## ATIC (5-aminoimidazole-4-carboxamide ribonucleotide formyltransferase) in Oryctolagus cuniculus

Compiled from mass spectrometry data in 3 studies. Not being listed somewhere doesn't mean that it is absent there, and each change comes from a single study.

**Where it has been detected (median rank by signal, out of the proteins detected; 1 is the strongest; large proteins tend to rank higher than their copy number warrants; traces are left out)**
* heart left ventricle	no. 790 of 4300 (1 study)
* liver	no. 560 of 1100 (1 study)
* liver (Oryctolagus cuniculus with Rabbit haemorrhagic disease virus)	no. 810 of 1200 (1 study)

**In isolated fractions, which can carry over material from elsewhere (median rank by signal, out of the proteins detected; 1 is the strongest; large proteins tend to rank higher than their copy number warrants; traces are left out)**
* brain, extracellular vesicles	no. 410 of 1600 (1 study)